# HMOX1 (Heme oxygenase 1), Bos taurus [Q5E9F2]

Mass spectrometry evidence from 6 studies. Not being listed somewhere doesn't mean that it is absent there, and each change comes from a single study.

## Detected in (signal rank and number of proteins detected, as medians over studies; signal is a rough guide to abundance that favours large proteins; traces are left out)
* cumulus cells [no. 600 of 2100 (1 study)]
* kidney [no. 1100 of 5200 (1 study)]
* MDBK cells (Bos taurus with Caprine alphaherpesvirus 1) [no. 960 of 3100 (1 study)]
* MDBK cells [no. 980 of 3100 (1 study)]
* testis [no. 1400 of 4400 (1 study)]
* rumen epithelium [no. 1800 of 3000 (1 study)]
* granulosa cells [no. 2600 of 4100 (1 study)]